# adgre5b.2 – Adhesion G protein-coupled receptor E5 in Danio rerio [R4GDT3]

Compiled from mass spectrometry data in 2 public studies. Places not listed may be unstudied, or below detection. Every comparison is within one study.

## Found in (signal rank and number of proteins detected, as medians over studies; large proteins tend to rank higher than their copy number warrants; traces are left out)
- liver  rank 1300 of 5200 (1 study)

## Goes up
- day 28 (late stationary phase) vs day 4 (early exponential phase) — zebrafish PAC2 embryonic cell line cultured cells — 3.4-fold (n=3)
- day 18 (early stationary phase) vs day 7 (mid-exponential phase) — zebrafish PAC2 embryonic cell line cultured cells — 2.6-fold (n=3)